**CELE_F47G3.4 TIL domain-containing protein in Caenorhabditis elegans [G4S7A1]**

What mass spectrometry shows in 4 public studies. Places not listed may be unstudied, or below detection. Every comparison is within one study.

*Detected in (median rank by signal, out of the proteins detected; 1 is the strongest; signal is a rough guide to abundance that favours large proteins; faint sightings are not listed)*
- adult worm [rank 830 of 1900 (1 study)]

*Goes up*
- single whole adult Caenorhabditis elegans worms; adult day 10 vs adult day 1: quantified only in Day 10 (n=10)
- single whole adult Caenorhabditis elegans worms; adult day 5 vs adult day 1: quantified only in Day 5 (n=11)
- whole L1 larvae of Caenorhabditis elegans (wild type N2); UV-B (60 mJ/cm2, 6 h) vs mock treatment: 2.6x (n=5)
- whole L1 larvae of Caenorhabditis elegans lin-52(n771) mutants; UV-B (60 mJ/cm2, 6 h) vs mock treatment: 2.5x (n=5)
- whole adult C. elegans worms; day 5 vs day 1 of adulthood, wild type: 2.6x (n=4)
- whole adult C. elegans worms; day 15 vs day 1 of adulthood, wild type: 4.1x (n=4)
- whole adult C. elegans worms; daf-2(e1370) vs wild type, both at day 15 of adulthood: 2.6x (n=4)
- whole adult Caenorhabditis elegans worms fed E. coli HT115; adult day 12 vs adult day 2, both control RNAi: 5.9x (n=5)

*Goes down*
- single whole aged Caenorhabditis elegans worms; mobility class C vs mobility class A: 2.1x (n=10)
- single whole aged Caenorhabditis elegans worms; mobility class C vs mobility class B: 1.8x (n=10)